== Chlorocebus sabaeus PTGFRN – Prostaglandin F2 receptor inhibitor [A0A0D9S642] ==

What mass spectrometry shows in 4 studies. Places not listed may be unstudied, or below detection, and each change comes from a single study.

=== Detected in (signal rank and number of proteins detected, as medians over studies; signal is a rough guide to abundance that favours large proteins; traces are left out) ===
- Vero E6 cells | #900 of 5100 (2 studies, 710 to 1100)
- Vero E6 cells (Chlorocebus sabaeus with Severe acute respiratory syndrome coronavirus 2) | #1300 of 4400 (3 studies, 1100 to 1400)
- COS-7 cells | #2400 of 7900 (1 study)